# Polar metabolites in frozen cerebrospinal fluid of adult female CD-1 mice

Cerebrospinal fluid was collected from the cisterna magna of adult female CD-1 mice and frozen before extraction. This tests whether stored samples give the same metabolite picture as fresh ones. Polar metabolites were measured with a targeted HILIC LC-MS panel of about 200 compounds.

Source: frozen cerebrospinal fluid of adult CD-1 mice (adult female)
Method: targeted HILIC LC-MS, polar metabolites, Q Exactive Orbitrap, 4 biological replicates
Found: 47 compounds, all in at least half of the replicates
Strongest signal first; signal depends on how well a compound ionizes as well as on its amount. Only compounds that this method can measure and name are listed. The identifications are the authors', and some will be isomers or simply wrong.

name	seen_in
Creatine	4/4
Glutamine	4/4
Nicotinamide	4/4
myo-Inositol	4/4
Pantothenic acid	4/4
Threonine	4/4
N-Acetylglutamine	4/4
Alanine	4/4
Pseudouridine	4/4
Allantoin	4/4
Mevalonic acid	4/4
Homocitrulline	4/4
Cytosine	4/4
Cytidine	4/4
3-Hydroxyisobutyric acid	4/4
3-Methyl-2-oxopentanoic acid	4/4
Phosphocreatine	4/4
Uracil	4/4
1-Methylnicotinamide	4/4
Homocysteine sulfinic acid	4/4
N-alpha-Acetyllysine	4/4
Thymine	3/4
Deoxycytidine	4/4
5'-Methylthioadenosine	4/4
Fumaric acid	4/4
3-Hydroxybutyric acid	4/4
Thymidine	4/4
2-Oxoisovaleric acid	4/4
Uridine	4/4
3-Ureidopropionic acid	4/4
Pipecolic acid	4/4
S-Adenosylmethionine	4/4
Phosphoethanolamine	4/4
N-Formylmethionine	4/4
Biotin	4/4
CAR 3:0	3/4
Argininosuccinic acid	4/4
N-Acetylornithine	4/4
Glycerol 3-phosphate	4/4
Glucose 6-phosphate	4/4
Glutathione disulfide	4/4
CAR 4:0	2/4
AMP	3/4
Kynurenine	2/4
gamma-Glutamylalanine	3/4
Cystine	4/4
Ureidosuccinic acid	2/4

The strongest signals come from creatine and glutamine, then nicotinamide and myo-inositol, much as in freshly analysed adult CSF. This suggests freezing leaves the major polar metabolites of CSF largely intact.